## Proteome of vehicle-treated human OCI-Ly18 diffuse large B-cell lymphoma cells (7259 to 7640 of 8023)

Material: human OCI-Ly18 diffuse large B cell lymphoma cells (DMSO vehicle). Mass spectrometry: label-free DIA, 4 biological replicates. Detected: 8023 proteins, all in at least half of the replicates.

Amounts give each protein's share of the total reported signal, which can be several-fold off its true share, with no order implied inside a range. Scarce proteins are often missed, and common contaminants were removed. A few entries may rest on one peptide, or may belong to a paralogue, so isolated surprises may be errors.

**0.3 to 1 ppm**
Protein ABHD13 (ABHD13); Protein ABHD14A (ABHD14A); Protein ABHD18 (ABHD18); Acyl-CoA dehydrogenase family member 11 (ACAD11); Acyl-coenzyme A thioesterase 2, mitochondrial (ACOT2); Adenylate cyclase type 3 (ADCY3); Adhesion G-protein coupled receptor G1 (ADGRG1); A-kinase-interacting protein 1 (AKIP1); AKT-interacting protein (AKTIP); 5-aminolevulinate synthase, non-specific, mitochondrial (ALAS1); Dol-P-Man:Man(7)GlcNAc(2)-PP-Dol alpha-1,6-mannosyltransferase (ALG12); Dol-P-Man:Man(5)GlcNAc(2)-PP-Dol alpha-1,3-mannosyltransferase (ALG3); Alpha-protein kinase 1 (ALPK1); Protein angel homolog 1 (ANGEL1); Ankyrin repeat and IBR domain-containing protein 1 (ANKIB1); Ankyrin repeat domain-containing protein 10 (ANKRD10); Ankyrin repeat domain-containing protein 13D (ANKRD13D); Ankyrin repeat domain-containing protein 50 (ANKRD50); Ankyrin repeat and SAM domain-containing protein 6 (ANKS6); Aldehyde oxidase (AOX1); ADP-ribosylation factor 1 (ARF1).
Rho GTPase-activating protein 12 (ARHGAP12); Rho guanine nucleotide exchange factor 39 (ARHGEF39); ADP-ribosylation factor-like protein 10 (ARL10); Armadillo repeat-containing protein 5 (ARMC5); Ankyrin repeat and SOCS box protein 7 (ASB7); Argininosuccinate synthase (ASS1); Single-strand DNA endonuclease ASTE1 (ASTE1); Polycomb group protein ASXL1 (ASXL1); Cyclic AMP-dependent transcription factor ATF-2 (ATF2); Cyclic AMP-dependent transcription factor ATF-6 beta (ATF6B); V-type proton ATPase subunit G 2 (ATP6V1G2); Ataxin-7 (ATXN7); UDP-GalNAc:beta-1,3-N-acetylgalactosaminyltransferase 2 (B3GALNT2); N-acetyllactosaminide beta-1,3-N-acetylglucosaminyltransferase 2 (B3GNT2); Beta-1,4-galactosyltransferase 6 (B4GALT6); Transcription regulator protein BACH1 (BACH1); BBSome complex member BBS7 (BBS7); Betaine--homocysteine S-methyltransferase 1 (BHMT); BCL2/adenovirus E1B 19 kDa protein-interacting protein 3 (BNIP3); Transcription factor IIIB 50 kDa subunit (BRF2); Protein C19orf12 (C19orf12).
Uncharacterized protein C1orf50 (C1orf50); C2 domain-containing protein 3 (C2CD3); Uncharacterized protein C5orf34 (C5orf34); UPF0669 protein C6orf120 (C6orf120); Uncharacterized protein C6orf136 (C6orf136); Uncharacterized protein C9orf50 (C9orf50); Voltage-dependent L-type calcium channel subunit beta-1 (CACNB1); Calcium-dependent secretion activator 2 (CADPS2); Calmodulin-regulated spectrin-associated protein 2 (CAMSAP2); Adenylyl cyclase-associated protein 2 (CAP2); Coiled-coil domain-containing protein 102A (CCDC102A); Coiled-coil domain-containing protein 106 (CCDC106); Coiled-coil domain-containing protein 186 (CCDC186); Coiled-coil domain-containing protein 28A (CCDC28A); Coiled-coil domain-containing protein 82 (CCDC82); Coiled-coil domain-containing protein 85C (CCDC85C); Cyclin-Y-like protein 1 (CCNYL1); Cell cycle progression protein 1 (CCPG1); CDAN1-interacting nuclease 1 (CDIN1); Cyclin-dependent kinase 10 (CDK10); Cerebellar degeneration-related protein 2 (CDR2).
Cadherin EGF LAG seven-pass G-type receptor 2 (CELSR2); Centrosomal protein 20 (CEP20); Centrosomal protein of 290 kDa (CEP290); Inactive glycosyltransferase 25 family member 3 (CERCAM); Chondroitin sulfate synthase 2 (CHPF); Carbohydrate sulfotransferase 2 (CHST2); Chondroitin sulfate synthase 1 (CHSY1); Calsyntenin-1 (CLSTN1); Clusterin-associated protein 1 (CLUAP1); Contactin-1 (CNTN1); Centrobin (CNTROB); Collagen alpha-1(VI) chain (COL6A1); Carboxypeptidase N catalytic chain (CPN1); CREB-regulated transcription coactivator 2 (CRTC2); Cathepsin O (CTSO); Protein DBF4 homolog A (DBF4); DDB1- and CUL4-associated factor 10 (DCAF10); DCN1-like protein 3 (DCUN1D3); DENN domain-containing protein 11 (DENND11); DET1 homolog (DET1); Dehydrodolichyl diphosphate synthase complex subunit DHDDS (DHDDS).
Distal membrane-arm assembly complex protein 1 (DMAC1); Dystrophia myotonica WD repeat-containing protein (DMWD); DnaJ homolog subfamily C member 25 (DNAJC25); Protein DOP1B (DOP1B); Dihydropyrimidine dehydrogenase [NADP(+)] (DPYD); Dihydropyrimidinase-related protein 3 (DPYSL3); Dual specificity protein phosphatase 22 (DUSP22); Cytoplasmic dynein 2 intermediate chain 1 (DYNC2I1); Transcription factor E2F3 (E2F3); ETS domain-containing protein Elk-1 (ELK1); Structure-specific endonuclease subunit EME1 (EME1); EGF domain-specific O-linked N-acetylglucosamine transferase (EOGT); Epidermal growth factor receptor kinase substrate 8 (EPS8); ERO1-like protein beta (ERO1B); Ewing's tumor-associated antigen 1 (ETAA1); Exostosin-2 (EXT2); Histone-lysine N-methyltransferase EZH1 (EZH1); Protein FAM161A (FAM161A); Protein FAM219B (FAM219B); Protein FAM78A (FAM78A); E3 ubiquitin-protein ligase FANCL (FANCL).
Fructose-1,6-bisphosphatase 1 (FBP1); F-box/LRR-repeat protein 19 (FBXL19); F-box/LRR-repeat protein 4 (FBXL4); F-box/LRR-repeat protein 8 (FBXL8); F-box only protein 46 (FBXO46); FH1/FH2 domain-containing protein 3 (FHOD3); Acyl-coenzyme A diphosphatase FITM2 (FITM2); Ribitol 5-phosphate transferase FKRP (FKRP); Dimethylaniline monooxygenase [N-oxide-forming] 4 (FMO4); Forkhead box protein J2 (FOXJ2); Forkhead box protein N3 (FOXN3); Frizzled-6 (FZD6); N-acetylgalactosamine-6-sulfatase (GALNS); GATA zinc finger domain-containing protein 1 (GATAD1); Guanylate-binding protein 4 (GBP4); GTP cyclohydrolase 1 feedback regulatory protein (GCHFR); Lysophospholipase D GDPD1 (GDPD1); Glucose-fructose oxidoreductase domain-containing protein 2 (GFOD2); Glycoprotein integral membrane protein 1 (GINM1); D-glucuronyl C5-epimerase (GLCE); GPN-loop GTPase 3 (GPN3).
Glutathione peroxidase 3 (GPX3); tRNA-queuosine alpha-mannosyltransferase (GTDC1); Protein GUCD1 (GUCD1); Histone H4-like protein type G (H4C7); Intracellular hyaluronan-binding protein 4 (HABP4); Hydroxyacylglutathione hydrolase-like protein (HAGHL); Host cell factor 2 (HCFC2); Heat shock-related 70 kDa protein 2 (HSPA2); Intercellular adhesion molecule 3 (ICAM3); DNA-binding protein inhibitor ID-2 (ID2); Probable gluconokinase (IDNK); Immediate early response 3-interacting protein 1 (IER3IP1); Interferon-induced transmembrane protein 1 (IFITM1/IFITM3/IFITM2); Intraflagellar transport protein 80 homolog (IFT80); Inositol polyphosphate 1-phosphatase (INPP1); Inversin (INVS); E3 ubiquitin-protein ligase Jade-2 (JADE2); Tyrosine-protein kinase JAK2 (JAK2); Protein Jumonji (JARID2); 2-oxoglutarate and iron-dependent oxygenase JMJD4 (JMJD4); JmjC domain-containing protein 8 (JMJD8).
Josephin-1 (JOSD1); Histone acetyltransferase KAT6B (KAT6B); Katanin p60 ATPase-containing subunit A-like 1 (KATNAL1); BTB/POZ domain-containing protein KCTD20 (KCTD20); BTB/POZ domain-containing protein KCTD3 (KCTD3); Uncharacterized protein KIAA0040 (KIAA0040); Uncharacterized protein KIAA0930 (KIAA0930); Kinesin heavy chain isoform 5A (KIF5A); Kin of IRRE-like protein 1 (KIRREL1); Kelch domain-containing protein 2 (KLHDC2); Kelch-like protein 18 (KLHL18); Kelch-like protein 21 (KLHL21); N-lysine methyltransferase KMT5A (KMT5A); KICSTOR complex protein kaptin (KPTN); Purine nucleoside phosphorylase LACC1 (LACC1); Low-density lipoprotein receptor class A domain-containing protein 3 (LDLRAD3); Low-density lipoprotein receptor class A domain-containing protein 4 (LDLRAD4); Uncharacterized protein encoded by LINC02872 (LINC02872); Leucine-rich repeats and immunoglobulin-like domains protein 2 (LRIG2); Leucine-rich repeat-containing protein 42 (LRRC42); U7 snRNA-associated Sm-like protein LSm10 (LSM10).
Mitogen-activated protein kinase kinase kinase 3 (MAP3K3); MAP3K12-binding inhibitory protein 1 (MBIP); Metallo-beta-lactamase domain-containing protein 1 (MBLAC1); Membrane-bound transcription factor site-1 protease (MBTPS1); Hepatocyte growth factor receptor (MET); N(6)-adenine-specific methyltransferase METTL4 (METTL4); tRNA N(3)-cytidine methyltransferase METTL8, mitochondrial (METTL8); Beta-1,3-N-acetylglucosaminyltransferase manic fringe (MFNG); Major facilitator superfamily domain-containing protein 6 (MFSD6); Motor neuron and pancreas homeobox protein 1 (MNX1); Motile sperm domain-containing protein 1 (MOSPD1); M-phase phosphoprotein 9 (MPHOSPH9); Mdm2-binding protein (MTBP); Mitochondrial fission regulator 1 (MTFR1); Myotubularin-related protein 10 (MTMR10); Peptide chain release factor 1-like, mitochondrial (MTRF1L); Structure-specific endonuclease subunit MUS81 (MUS81); Protein L-Myc (MYCL); N-acyl-phosphatidylethanolamine-hydrolyzing phospholipase D (NAPEPLD); Serine/threonine-protein kinase Nek3 (NEK3); Serine/threonine-protein kinase Nek8 (NEK8).
Sialidase-3 (NEU3); Protein NipSnap homolog 3B (NIPSNAP3B); Nicotinamide/nicotinic acid mononucleotide adenylyltransferase 3 (NMNAT3); Nicotinamide riboside kinase 1 (NMRK1); Oxysterols receptor LXR-beta (NR1H2); Neuronal cell adhesion molecule (NRCAM); Peroxisomal coenzyme A diphosphatase NUDT7 (NUDT7); Oxysterol-binding protein-related protein 5 (OSBPL5); P2X purinoceptor 4 (P2RX4); Protein PALS1 (PALS1); Partitioning defective 6 homolog alpha (PARD6A); Pre-B-cell leukemia transcription factor 3 (PBX3); Protocadherin gamma-B5 (PCDHGB5); PC-esterase domain-containing protein 1B (PCED1B); Phosphatidylcholine transfer protein (PCTP); High affinity 3',5'-cyclic-AMP phosphodiesterase 7A (PDE7A); Plasmanylethanolamine desaturase 1 (PEDS1); E3 ubiquitin-protein ligase pellino homolog 2 (PELI2); Peroxisome biogenesis factor 10 (PEX10); Pyroglutamyl-peptidase 1 (PGPEP1); Phosphatase and actin regulator 2 (PHACTR2).
PHD finger protein 1 (PHF1); PHD finger protein 21A (PHF21A); E3 SUMO-protein ligase PIAS3 (PIAS3); Phosphatidylinositol N-acetylglucosaminyltransferase subunit A (PIGA); Phosphatidylinositol 3-kinase regulatory subunit gamma (PIK3R3); Phosphatidylinositol 4-phosphate 5-kinase type-1 beta (PIP5K1B); Membrane-associated phosphatidylinositol transfer protein 1 (PITPNM1); Pyruvate kinase PKLR (PKLR); Serine/threonine-protein kinase N3 (PKN3); Homeobox protein PKNOX1 (PKNOX1); Plakophilin-4 (PKP4); Phospholipase D2 (PLD2); Pleckstrin homology domain-containing family A member 8 (PLEKHA8); Pleckstrin homology domain-containing family M member 1 (PLEKHM1); Polyisoprenoid diphosphate/phosphate phosphohydrolase PLPP6 (PLPP6); Plexin-A1 (PLXNA1); Plexin-D1 (PLXND1); Probable thioesterase PNKD (PNKD); Protein POF1B (POF1B); DNA polymerase theta (POLQ); Nuclear envelope pore membrane protein POM 121 (POM121).
Liprin-alpha-3 (PPFIA3); Peptidyl-prolyl cis-trans isomerase C (PPIC); Inositol hexakisphosphate and diphosphoinositol-pentakisphosphate kinase 1 (PPIP5K1); Apoptosis-stimulating of p53 protein 1 (PPP1R13B); Phosphatidylinositol 3,4,5-trisphosphate-dependent Rac exchanger 1 protein (PREX1); Proline-rich protein 15 (PRR15); Peroxiredoxin-like 2C (PRXL2C); Tyrosine-protein phosphatase non-receptor type 18 (PTPN18); Tyrosine-protein phosphatase non-receptor type 6 (PTPN6); Receptor-type tyrosine-protein phosphatase gamma (PTPRG); tRNA pseudouridine synthase Pus10 (PUS10); Peroxisomal membrane protein 4 (PXMP4); DNA repair protein RAD51 homolog 4 (RAD51D); Rap guanine nucleotide exchange factor 5 (RAPGEF5); Ras association domain-containing protein 3 (RASSF3); Retinoblastoma-like protein 2 (RBL2); RNA-binding protein 47 (RBM47); Roquin-2 (RC3H2); RCC1 and BTB domain-containing protein 1 (RCBTB1); CAAX prenyl protease 2 (RCE1); Rho-related GTP-binding protein RhoH (RHOH).
E3 ubiquitin-protein ligase RNF34 (RNF34); Ras-related GTP-binding protein D (RRAGD); Ras-related protein R-Ras (RRAS); Radical S-adenosyl methionine domain-containing protein 1, mitochondrial (RSAD1); RING finger and SPRY domain-containing protein 1 (RSPRY1); NAD(+) hydrolase SARM1 (SARM1); Sodium channel modifier 1 (SCNM1); Protein-associating with the carboxyl-terminal domain of ezrin (SCYL3); Sentrin-specific protease 2 (SENP2); N-lysine methyltransferase SETD6 (SETD6); Swi5-dependent recombination DNA repair protein 1 homolog (SFR1); Vesicle transport protein SFT2C (SFT2D3); Sideroflexin-3 (SFXN3); Epsilon-sarcoglycan (SGCE); SH2B adapter protein 2 (SH2B2); E3 ubiquitin-protein ligase SIAH1 (SIAH1); Thiamine transporter 1 (SLC19A2); Solute carrier family 25 member 35 (SLC25A35); Nucleotide sugar transporter SLC35B4 (SLC35B4); Nucleotide sugar transporter SLC35D1 (SLC35D1); Solute carrier family 35 member E2B (SLC35E2B).
Solute carrier family 35 member F5 (SLC35F5); Zinc transporter ZIP6 (SLC39A6); Solute carrier family 41 member 3 (SLC41A3); Protein SLX4IP (SLX4IP); Essential MCU regulator, mitochondrial (SMDT1); E3 ubiquitin-protein ligase SMURF2 (SMURF2); U11/U12 small nuclear ribonucleoprotein 25 kDa protein (SNRNP25); U11/U12 small nuclear ribonucleoprotein 35 kDa protein (SNRNP35); Sorting nexin-14 (SNX14); Sorting nexin-19 (SNX19); Sorting nexin-24 (SNX24); Sorbin and SH3 domain-containing protein 2 (SORBS2); Vinexin (SORBS3); Transcription factor SOX-12 (SOX12); Sperm-associated antigen 1 (SPAG1); Spermatogenesis-associated protein 2 (SPATA2); Spermatogenesis-associated protein 33 (SPATA33); Signal peptidase complex subunit 1 (SPCS1); Transcription factor PU.1 (SPI1); Transcription factor Spi-B (SPIB); Spindlin-4 (SPIN4).
Protein phosphatase Slingshot homolog 3 (SSH3); Serine/threonine/tyrosine-interacting protein (STYX); Transcription initiation protein SPT3 homolog (SUPT3H); Sushi domain-containing protein 3 (SUSD3); Synaptotagmin-like protein 2 (SYTL2); Transcriptional adapter 2-alpha (TADA2A); TATA box-binding protein-associated factor RNA polymerase I subunit A (TAF1A); Transcription initiation factor TFIID subunit 4B (TAF4B); TBC1 domain family member 12 (TBC1D12); TBC1 domain family member 14 (TBC1D14); TBC1 domain family member 2A (TBC1D2); TBC1 domain family member 2B (TBC1D2B); TRPM8 channel-associated factor 2 (TCAF2); Transcription elongation factor A protein 2 (TCEA2); G/T mismatch-specific thymine DNA glycosylase (TDG); Telomerase protein component 1 (TEP1); AP-4 complex accessory subunit Tepsin (TEPSIN); Transcription factor Dp-2 (TFDP2); Peroxynitrite isomerase THAP4 (THAP4); DNA transposase THAP9 (THAP9); Treslin (TICRR).
Tigger transposable element-derived protein 2 (TIGD2); Toll-like receptor 2 (TLR2); Transmembrane protein 143 (TMEM143); Transmembrane protein 181 (TMEM181); Transmembrane protein 248 (TMEM248); Transmembrane protein 254 (TMEM254); Transmembrane protein 50A (TMEM50A); Osmosensitive cation channel TMEM63C (TMEM63C); Thiol S-methyltransferase TMT1B (TMT1B); Transmembrane and ubiquitin-like domain-containing protein 2 (TMUB2); TRAF2 and NCK-interacting protein kinase (TNIK); Tensin-3 (TNS3); Tubulin polyglutamylase complex subunit 1 (TPGS1); Taperin (TPRN); E3 ubiquitin ligase TRAF3IP2 (TRAF3IP2); tRNA (cytosine(38)-C(5))-methyltransferase (TRDMT1); TRIO and F-actin-binding protein (TRIOBP); tRNA (adenine(37)-N6)-methyltransferase (TRMO); Tetratricopeptide repeat protein 14 (TTC14); Tetratricopeptide repeat protein 17 (TTC17); Tetratricopeptide repeat protein 31 (TTC31).
Tubby-related protein 3 (TULP3); Ubiquitin-conjugating enzyme E2 E1 (UBE2E1); Ubiquitin-protein ligase E3B (UBE3B); Serine/threonine-protein kinase ULK1 (ULK1); Uridine phosphorylase 1 (UPP1); Ubiquinol-cytochrome c reductase complex assembly factor 5 (UQCC5); Ubiquitin carboxyl-terminal hydrolase 40 (USP40); UV-stimulated scaffold protein A (UVSSA); Vang-like protein 2 (VANGL2); Vacuolar protein sorting-associated protein 37B (VPS37B); Protein KIBRA (WWC1); Y-box-binding protein 2 (YBX2); Protein YIPF6 (YIPF6); Zinc finger BED domain-containing protein 4 (ZBED4); Zinc finger and BTB domain-containing protein 17 (ZBTB17); Zinc finger and BTB domain-containing protein 43 (ZBTB43); Probable ribonuclease ZC3H12D (ZC3H12D); rRNA N(6)-adenosine-methyltransferase ZCCHC4 (ZCCHC4); DBF4-type zinc finger-containing protein 2 (ZDBF2); Palmitoyltransferase ZDHHC18 (ZDHHC18); Palmitoyltransferase ZDHHC21 (ZDHHC21).
Palmitoyltransferase ZDHHC6 (ZDHHC6); mRNA decay activator protein ZFP36L1 (ZFP36L1); Zinc fingers and homeoboxes protein 3 (ZHX3); Zinc finger protein 124 (ZNF124); Zinc finger protein 16 (ZNF16); Zinc finger protein 227 (ZNF227); Zinc finger protein 407 (ZNF407); Zinc finger protein 483 (ZNF483); Zinc finger protein 496 (ZNF496); Zinc finger protein 512B (ZNF512B); Zinc finger protein 518A (ZNF518A); Zinc finger protein 525 (ZNF525); Zinc finger protein 551 (ZNF551); Zinc finger protein 580 (ZNF580); Zinc finger protein 689 (ZNF689); Zinc finger protein 696 (ZNF696); Zinc finger protein 747 (ZNF747); Zinc finger protein 765 (ZNF765); Zinc finger protein 814 (ZNF814); Zinc finger protein 90 (ZNF90); Zinc finger HIT domain-containing protein 1 (ZNHIT1).
DNA annealing helicase and endonuclease ZRANB3 (ZRANB3); Zinc finger and SCAN domain-containing protein 26 (ZSCAN26); Zinc finger and SCAN domain-containing protein 29 (ZSCAN29); Zinc finger-containing ubiquitin peptidase 1 (ZUP1).